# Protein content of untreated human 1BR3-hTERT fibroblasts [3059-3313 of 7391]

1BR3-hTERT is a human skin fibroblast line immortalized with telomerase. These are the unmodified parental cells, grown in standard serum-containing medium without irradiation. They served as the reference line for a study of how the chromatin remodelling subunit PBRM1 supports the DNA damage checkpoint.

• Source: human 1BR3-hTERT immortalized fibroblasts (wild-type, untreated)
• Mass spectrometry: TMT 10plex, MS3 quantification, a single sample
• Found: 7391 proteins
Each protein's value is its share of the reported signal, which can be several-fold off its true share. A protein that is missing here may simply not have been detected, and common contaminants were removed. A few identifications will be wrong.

• SOD2 (Superoxide dismutase [Mn], mitochondrial); 79 ppm
• TIGAR (Fructose-2,6-bisphosphatase TIGAR); 79 ppm
• FBLIM1 (Filamin-binding LIM protein 1); 79 ppm
• RAD18 (E3 ubiquitin-protein ligase RAD18); 79 ppm
• RFC3 (Replication factor C subunit 3); 79 ppm
• DCK (Deoxycytidine kinase); 79 ppm
• ASAP2 (Arf-GAP with SH3 domain, ANK repeat and PH domain-containing protein 2); 79 ppm
• MRPL53 (Large ribosomal subunit protein mL53); 79 ppm
• IST1 (IST1 homolog); 79 ppm
• MAP4K5 (Mitogen-activated protein kinase kinase kinase kinase 5); 79 ppm
• PALS2 (Protein PALS2); 79 ppm
• STX7 (Syntaxin-7); 79 ppm
• NSMCE2 (E3 SUMO-protein ligase NSE2); 79 ppm
• JMJD6 (Bifunctional arginine demethylase and lysyl-hydroxylase JMJD6); 79 ppm
• MAP2K3 (Dual specificity mitogen-activated protein kinase kinase 3); 79 ppm
• MSRA (Mitochondrial peptide methionine sulfoxide reductase); 79 ppm
• GPAT4 (Glycerol-3-phosphate acyltransferase 4); 79 ppm
• HOMER3 (Homer protein homolog 3); 79 ppm
• AGA (N(4)-(beta-N-acetylglucosaminyl)-L-asparaginase); 79 ppm
• CD59 (CD59 glycoprotein); 78 ppm
• INTS3 (Integrator complex subunit 3); 78 ppm
• SERPINE1 (Plasminogen activator inhibitor 1); 78 ppm
• OGFR (Opioid growth factor receptor); 78 ppm
• MRPL4 (Large ribosomal subunit protein uL4m); 78 ppm
• CDKAL1 (Threonylcarbamoyladenosine tRNA methylthiotransferase); 78 ppm
• AASDHPPT (L-aminoadipate-semialdehyde dehydrogenase-phosphopantetheinyl transferase); 78 ppm
• STK11IP (Serine/threonine-protein kinase 11-interacting protein); 78 ppm
• ACOX3 (Peroxisomal acyl-coenzyme A oxidase 3); 78 ppm
• PRIM2 (DNA primase large subunit); 78 ppm
• NTPCR (Cancer-related nucleoside-triphosphatase); 78 ppm
• RAB23 (Ras-related protein Rab-23); 78 ppm
• PKN1 (Serine/threonine-protein kinase N1); 78 ppm
• LAMTOR2 (Ragulator complex protein LAMTOR2); 78 ppm
• TMEM209 (Transmembrane protein 209); 78 ppm
• WASL (Actin nucleation-promoting factor WASL); 78 ppm
• NDUFS5 (NADH dehydrogenase [ubiquinone] iron-sulfur protein 5); 78 ppm
• EDEM3 (ER degradation-enhancing alpha-mannosidase-like protein 3); 78 ppm
• RRAGC (Ras-related GTP-binding protein C); 78 ppm
• SUZ12 (Polycomb protein SUZ12); 78 ppm
• RNASEH2A (Ribonuclease H2 subunit A); 78 ppm
• OBI1 (ORC ubiquitin ligase 1); 78 ppm
• SMNDC1 (Survival of motor neuron-related-splicing factor 30); 77 ppm
• CALCOCO1 (Calcium-binding and coiled-coil domain-containing protein 1); 77 ppm
• AACS (Acetoacetyl-CoA synthetase); 77 ppm
• CNOT9 (CCR4-NOT transcription complex subunit 9); 77 ppm
• ELP3 (Elongator complex protein 3); 77 ppm
• NUMB (Protein numb homolog); 77 ppm
• TSC2 (Tuberin); 77 ppm
• BPNT1 (3'(2'),5'-bisphosphate nucleotidase 1); 77 ppm
• NDRG1 (Protein NDRG1); 77 ppm
• STK4 (Serine/threonine-protein kinase 4); 77 ppm
• NOA1 (Nitric oxide-associated protein 1); 77 ppm
• NHERF2 (Na(+)/H(+) exchange regulatory cofactor NHE-RF2); 77 ppm
• DPM1 (Dolichol-phosphate mannosyltransferase subunit 1); 77 ppm
• KIF1B (Kinesin-like protein KIF1B); 77 ppm
• ARHGEF28 (Rho guanine nucleotide exchange factor 28); 77 ppm
• NENF (Neudesin); 77 ppm
• BTF3L4 (Transcription factor BTF3 homolog 4); 77 ppm
• TRIR (Telomerase RNA component interacting RNase); 77 ppm
• ARPIN (Arpin); 77 ppm
• NPR2 (Atrial natriuretic peptide receptor 2); 77 ppm
• GMFB (Glia maturation factor beta); 77 ppm
• DIMT1 (Dimethyladenosine transferase); 77 ppm
• DDX56 (Probable ATP-dependent RNA helicase DDX56); 77 ppm
• GAR1 (H/ACA ribonucleoprotein complex subunit 1); 77 ppm
• DHX37 (Probable ATP-dependent RNA helicase DHX37); 77 ppm
• HSBP1 (Heat shock factor-binding protein 1); 77 ppm
• BIN3 (Bridging integrator 3); 77 ppm
• RBBP4 (Histone-binding protein RBBP4); 77 ppm
• SERINC1 (Serine incorporator 1); 77 ppm
• ECT2 (Protein ECT2); 77 ppm
• PPHLN1 (Periphilin-1); 77 ppm
• TCIRG1 (V-type proton ATPase 116 kDa subunit a 3); 76 ppm
• GNAI3 (Guanine nucleotide-binding protein G(i) subunit alpha-3); 76 ppm
• PURA (Transcriptional activator protein Pur-alpha); 76 ppm
• IRF2BP1 (Interferon regulatory factor 2-binding protein 1); 76 ppm
• NFXL1 (NF-X1-type zinc finger protein NFXL1); 76 ppm
• LRRC41 (Leucine-rich repeat-containing protein 41); 76 ppm
• ECI1 (Enoyl-CoA delta isomerase 1, mitochondrial); 76 ppm
• ADD1 (Alpha-adducin); 76 ppm
• LRRC8E (Volume-regulated anion channel subunit LRRC8E); 76 ppm
• PIR (Pirin); 76 ppm
• PARP9 (Protein mono-ADP-ribosyltransferase PARP9); 76 ppm
• WDR55 (WD repeat-containing protein 55); 76 ppm
• TMED1 (Transmembrane emp24 domain-containing protein 1); 76 ppm
• ANO10 (Anoctamin-10); 76 ppm
• GOSR1 (Golgi SNAP receptor complex member 1); 76 ppm
• DGKA (Diacylglycerol kinase alpha); 76 ppm
• VPS50 (Syndetin); 76 ppm
• NDUFA12 (NADH dehydrogenase [ubiquinone] 1 alpha subcomplex subunit 12); 76 ppm
• COIL (Coilin); 76 ppm
• NIPSNAP3A (Protein NipSnap homolog 3A); 76 ppm
• DOK1 (Docking protein 1); 75 ppm
• TIMM23 (Mitochondrial import inner membrane translocase subunit Tim23); 75 ppm
• UPF3B (Regulator of nonsense transcripts 3B); 75 ppm
• FKBP2 (Peptidyl-prolyl cis-trans isomerase FKBP2); 75 ppm
• SMARCAD1 (SWI/SNF-related matrix-associated actin-dependent regulator of chromatin subfamily A containing DEAD/H box 1); 75 ppm
• HINT1 (Adenosine 5'-monophosphoramidase HINT1); 75 ppm
• KIAA1143 (Uncharacterized protein KIAA1143); 75 ppm
• CENPU (Centromere protein U); 75 ppm
• MRPS28 (Small ribosomal subunit protein bS1m); 75 ppm
• NSD3 (Histone-lysine N-methyltransferase NSD3); 75 ppm
• NOL11 (Nucleolar protein 11); 75 ppm
• ALG9 (Alpha-1,2-mannosyltransferase ALG9); 75 ppm
• LUC7L2 (Putative RNA-binding protein Luc7-like 2); 75 ppm
• AURKA (Aurora kinase A); 75 ppm
• PKD2 (Polycystin-2); 75 ppm
• ARHGEF17 (Rho guanine nucleotide exchange factor 17); 75 ppm
• ABHD14B (Putative protein-lysine deacylase ABHD14B); 75 ppm
• ATG13 (Autophagy-related protein 13); 75 ppm
• DNAJB14 (DnaJ homolog subfamily B member 14); 75 ppm
• TBC1D22A (TBC1 domain family member 22A); 75 ppm
• SDC4 (Syndecan-4); 75 ppm
• STK3 (Serine/threonine-protein kinase 3); 75 ppm
• EMC3 (ER membrane protein complex subunit 3); 75 ppm
• TRMT1L (tRNA (guanine(27)-N(2))-dimethyltransferase); 75 ppm
• NME7 (Nucleoside diphosphate kinase homolog 7); 75 ppm
• MTX3 (Metaxin-3); 74 ppm
• NDUFB7 (NADH dehydrogenase [ubiquinone] 1 beta subcomplex subunit 7); 74 ppm
• PRPF39 (Pre-mRNA-processing factor 39); 74 ppm
• DDX19A (ATP-dependent RNA helicase DDX19A); 74 ppm
• MAZ (Myc-associated zinc finger protein); 74 ppm
• VPS41 (Vacuolar protein sorting-associated protein 41 homolog); 74 ppm
• IDH3G (Isocitrate dehydrogenase [NAD] subunit gamma, mitochondrial); 74 ppm
• DNAJC17 (DnaJ homolog subfamily C member 17); 74 ppm
• HEATR3 (HEAT repeat-containing protein 3); 74 ppm
• ZNF706 (Zinc finger protein 706); 74 ppm
• SLC12A4 (Solute carrier family 12 member 4); 74 ppm
• ITGA11 (Integrin alpha-11); 74 ppm
• TMED7 (Transmembrane emp24 domain-containing protein 7); 74 ppm
• NT5C3A (Cytosolic 5'-nucleotidase 3A); 74 ppm
• TMEM230 (Transmembrane protein 230); 74 ppm
• TTK (Dual specificity protein kinase TTK); 74 ppm
• COBLL1 (Cordon-bleu protein-like 1); 74 ppm
• SMARCD2 (SWI/SNF-related matrix-associated actin-dependent regulator of chromatin subfamily D member 2); 74 ppm
• CHST14 (Carbohydrate sulfotransferase 14); 74 ppm
• USP16 (Ubiquitin carboxyl-terminal hydrolase 16); 74 ppm
• ATP11C (Phospholipid-transporting ATPase IG); 74 ppm
• PRMT3 (Protein arginine N-methyltransferase 3); 74 ppm
• METTL9 (Protein-L-histidine N-pros-methyltransferase); 74 ppm
• DDR2 (Discoidin domain-containing receptor 2); 74 ppm
• DHX8 (ATP-dependent RNA helicase DHX8); 74 ppm
• BLVRB (Flavin reductase (NADPH)); 73 ppm
• WDR18 (WD repeat-containing protein 18); 73 ppm
• PPFIA1 (Liprin-alpha-1); 73 ppm
• CDK17 (Cyclin-dependent kinase 17); 73 ppm
• NSL1 (Kinetochore-associated protein NSL1 homolog); 73 ppm
• NSMCE4A (Non-structural maintenance of chromosomes element 4 homolog A); 73 ppm
• MAPK14 (Mitogen-activated protein kinase 14); 73 ppm
• TCF4 (Transcription factor 4); 73 ppm
• LYN (Tyrosine-protein kinase Lyn); 73 ppm
• FIS1 (Mitochondrial fission 1 protein); 73 ppm
• INTS14 (Integrator complex subunit 14); 73 ppm
• WDR77 (Methylosome protein WDR77); 73 ppm
• FNBP1 (Formin-binding protein 1); 73 ppm
• CERT1 (Ceramide transfer protein); 73 ppm
• PVR (Poliovirus receptor); 73 ppm
• PNO1 (RNA-binding protein PNO1); 73 ppm
• AKT1S1 (Proline-rich AKT1 substrate 1); 73 ppm
• TIMM9 (Mitochondrial import inner membrane translocase subunit Tim9); 72 ppm
• CCBE1 (Collagen and calcium-binding EGF domain-containing protein 1); 72 ppm
• RABGAP1L (Rab GTPase-activating protein 1-like); 72 ppm
• ACBD6 (Acyl-CoA-binding domain-containing protein 6); 72 ppm
• PWP1 (Periodic tryptophan protein 1 homolog); 72 ppm
• SP1 (Transcription factor Sp1); 72 ppm
• CHCHD4 (Mitochondrial intermembrane space import and assembly protein 40); 72 ppm
• NUDT16 (U8 snoRNA-decapping enzyme); 72 ppm
• STX16 (Syntaxin-16); 72 ppm
• LSM4 (U6 snRNA-associated Sm-like protein LSm4); 72 ppm
• EARS2 (Nondiscriminating glutamyl-tRNA synthetase EARS2, mitochondrial); 72 ppm
• OVCA2 (Esterase OVCA2); 72 ppm
• COA3 (Cytochrome c oxidase assembly factor 3 homolog, mitochondrial); 72 ppm
• SPIN1 (Spindlin-1); 72 ppm
• TNPO2 (Transportin-2); 72 ppm
• WASHC2A (WASH complex subunit 2A); 72 ppm
• CFAP20 (Cilia- and flagella-associated protein 20); 72 ppm
• CYLD (Ubiquitin carboxyl-terminal hydrolase CYLD); 72 ppm
• MRPS12 (Small ribosomal subunit protein uS12m); 72 ppm
• HDGFL3 (Hepatoma-derived growth factor-related protein 3); 72 ppm
• GABARAPL2 (Gamma-aminobutyric acid receptor-associated protein-like 2); 72 ppm
• TRIM22 (E3 ubiquitin-protein ligase TRIM22); 72 ppm
• LAMTOR5 (Ragulator complex protein LAMTOR5); 72 ppm
• THADA (tRNA (32-2'-O)-methyltransferase regulator THADA); 72 ppm
• EML2 (Echinoderm microtubule-associated protein-like 2); 72 ppm
• SLC26A6 (Solute carrier family 26 member 6); 72 ppm
• CELF1 (CUGBP Elav-like family member 1); 72 ppm
• HINT2 (Adenosine 5'-monophosphoramidase HINT2); 72 ppm
• SRGAP1 (SLIT-ROBO Rho GTPase-activating protein 1); 72 ppm
• ITCH (E3 ubiquitin-protein ligase Itchy homolog); 72 ppm
• G6PD (Glucose-6-phosphate 1-dehydrogenase); 72 ppm
• SLX9 (Ribosome biogenesis protein SLX9 homolog); 72 ppm
• SORD (Sorbitol dehydrogenase); 71 ppm
• DIP2B (Disco-interacting protein 2 homolog B); 71 ppm
• M6PR (Cation-dependent mannose-6-phosphate receptor); 71 ppm
• RWDD1 (RWD domain-containing protein 1); 71 ppm
• DUSP3 (Dual specificity protein phosphatase 3); 71 ppm
• DBR1 (Lariat debranching enzyme); 71 ppm
• HLA-C (HLA class I histocompatibility antigen, C alpha chain); 71 ppm
• SMPD4 (Sphingomyelin phosphodiesterase 4); 71 ppm
• ENPP1 (Ectonucleotide pyrophosphatase/phosphodiesterase family member 1); 71 ppm
• KIF22 (Kinesin-like protein KIF22); 71 ppm
• SCPEP1 (Retinoid-inducible serine carboxypeptidase); 71 ppm
• KANK1 (KN motif and ankyrin repeat domain-containing protein 1); 71 ppm
• AAMP (Angio-associated migratory cell protein); 71 ppm
• NUP35 (Nucleoporin NUP35); 71 ppm
• MFN2 (Mitofusin-2); 71 ppm
• ZFYVE1 (Zinc finger FYVE domain-containing protein 1); 71 ppm
• CBFB (Core-binding factor subunit beta); 71 ppm
• POFUT2 (GDP-fucose protein O-fucosyltransferase 2); 71 ppm
• FDXR (NADPH:adrenodoxin oxidoreductase, mitochondrial); 71 ppm
• HDAC7 (Histone deacetylase 7); 71 ppm
• RIMOC1 (RAB7A-interacting MON1-CCZ1 complex subunit 1); 71 ppm
• ZNF330 (Zinc finger protein 330); 71 ppm
• IRS1 (Insulin receptor substrate 1); 71 ppm
• DIABLO (Diablo IAP-binding mitochondrial protein); 71 ppm
• CASP4 (Caspase-4); 71 ppm
• TRIM3 (Tripartite motif-containing protein 3); 71 ppm
• MRPL41 (Large ribosomal subunit protein mL41); 71 ppm
• SNX7 (Sorting nexin-7); 71 ppm
• CASP3 (Caspase-3); 71 ppm
• GSK3A (Glycogen synthase kinase-3 alpha); 71 ppm
• PPP1R7 (Protein phosphatase 1 regulatory subunit 7); 71 ppm
• PAFAH1B3 (Platelet-activating factor acetylhydrolase IB subunit alpha1); 70 ppm
• MIER1 (Mesoderm induction early response protein 1); 70 ppm
• SBNO1 (Protein strawberry notch homolog 1); 70 ppm
• GET4 (Golgi to ER traffic protein 4 homolog); 70 ppm
• ARMC1 (Armadillo repeat-containing protein 1); 70 ppm
• NUDCD2 (NudC domain-containing protein 2); 70 ppm
• PCBP3 (Poly(rC)-binding protein 3); 70 ppm
• MRPL14 (Large ribosomal subunit protein uL14m); 70 ppm
• LAMP1 (Lysosome-associated membrane glycoprotein 1); 70 ppm
• MAN1B1 (Endoplasmic reticulum mannosyl-oligosaccharide 1,2-alpha-mannosidase); 70 ppm
• RPL37 (Large ribosomal subunit protein eL37); 70 ppm
• NNMT (Nicotinamide N-methyltransferase); 70 ppm
• BCL7C (B-cell CLL/lymphoma 7 protein family member C); 70 ppm
• STEEP1 (STING ER exit protein); 70 ppm
• MAPKAPK2 (MAP kinase-activated protein kinase 2); 70 ppm
• ADD3 (Gamma-adducin); 70 ppm
• BAIAP2 (BAR/IMD domain-containing adapter protein 2); 70 ppm
• SLC38A2 (Sodium-coupled neutral amino acid symporter 2); 70 ppm
• SSR3 (Translocon-associated protein subunit gamma); 70 ppm
• KIDINS220 (Kinase D-interacting substrate of 220 kDa); 70 ppm
• DNPEP (Aspartyl aminopeptidase); 70 ppm
• PRKRIP1 (PRKR-interacting protein 1); 70 ppm
• SNRPA (U1 small nuclear ribonucleoprotein A); 70 ppm
• VPS8 (Vacuolar protein sorting-associated protein 8 homolog); 70 ppm
• CSTF1 (Cleavage stimulation factor subunit 1); 70 ppm
• CDC123 (Translation initiation factor eIF2 assembly protein); 69 ppm
• LRCH3 (DISP complex protein LRCH3); 69 ppm
• MIB1 (E3 ubiquitin-protein ligase MIB1); 69 ppm
• MVD (Diphosphomevalonate decarboxylase); 69 ppm
• POLA2 (DNA polymerase alpha subunit B); 69 ppm
• ABCC4 (ATP-binding cassette sub-family C member 4); 69 ppm
• HEATR6 (HEAT repeat-containing protein 6); 69 ppm
• EIF4E2 (Eukaryotic translation initiation factor 4E type 2); 69 ppm